**HMX2 – Homeobox protein HMX2 in Homo sapiens [A2RU54]**

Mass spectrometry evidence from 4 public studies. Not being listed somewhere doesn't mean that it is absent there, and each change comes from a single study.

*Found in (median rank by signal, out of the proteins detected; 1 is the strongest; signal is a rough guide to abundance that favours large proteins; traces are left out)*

- LP-1 cells: no. 5100 of 8100 (1 study)

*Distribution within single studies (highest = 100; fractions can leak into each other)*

- REH cells 100, 697 cells 62, Kasumi-9 cells 57, COG-LL-402h cells 40, down to SUP-B15 cells 5

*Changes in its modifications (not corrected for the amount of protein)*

- S128 phosphorylation (A2RU54): human PANC-1 pancreatic carcinoma cells; vvDD-IL2 vaccinia virus infection vs mock: 1.6× lower (n=4)
- S128 phosphorylation (A2RU54): human pluripotent stem cells differentiating into cerebral organoids; 1 day vs 0 min of differentiation: 1.5× lower (n=4)
- S128 phosphorylation (A2RU54): human pluripotent stem cells differentiating into cerebral organoids; 4 days vs 0 min of differentiation: 2.6× lower (n=4)
- S128 phosphorylation (A2RU54): human pluripotent stem cells differentiating into cerebral organoids; 8 days vs 0 min of differentiation: 2.6× lower (n=4)